**N-Methylhydroxyproline**

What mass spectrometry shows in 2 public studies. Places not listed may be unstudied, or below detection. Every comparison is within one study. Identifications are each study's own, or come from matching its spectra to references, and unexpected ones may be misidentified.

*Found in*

• blood serum (Homo sapiens): 1 study
• blood serum (Homo sapiens with Plasmodium falciparum): 1 study
• blood plasma (Homo sapiens): 1 study
• feces (Mus musculus): 1 study

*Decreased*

• blood plasma of healthy adults with overweight or obesity; low-dose glucagon infusion 71 h vs before infusion: 1.9x (n=11)
• blood plasma of healthy adults with overweight or obesity; high-dose glucagon infusion 71 h vs before infusion: 2.8x (n=10)
• blood plasma of healthy adults with overweight or obesity; low-dose glucagon vs placebo, both at 71 h of infusion: 1.5x (n=10)
• blood plasma of healthy adults with overweight or obesity; high-dose glucagon vs placebo, both at 71 h of infusion: 2.8x (n=10)